## Rattus norvegicus Centromere protein A (Cenpa)

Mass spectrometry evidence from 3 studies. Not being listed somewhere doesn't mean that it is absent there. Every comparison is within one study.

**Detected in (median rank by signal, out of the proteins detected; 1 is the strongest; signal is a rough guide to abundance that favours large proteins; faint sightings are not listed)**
- glomerulus | rank 1800 of 6200 (1 study)
- kidney tubules | rank 2500 of 5900 (1 study)
- thymus | rank 2100 of 3800 (1 study)
- Sertoli cells | rank 3000 of 4400 (1 study)